**CAMK4 Calcium/calmodulin dependent protein kinase IV, Sus scrofa**

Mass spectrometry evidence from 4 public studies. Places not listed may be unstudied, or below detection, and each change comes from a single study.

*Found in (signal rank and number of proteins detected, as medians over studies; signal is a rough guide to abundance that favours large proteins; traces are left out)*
cerebral cortex [no. 820 of 4600 (1 study)]
sperm [no. 540 of 1700 (1 study)]
caudate nucleus [no. 1000 of 5100 (1 study)]
sperm [no. 750 of 1800 (1 study)]
duodenum [no. 2000 of 3500 (1 study)]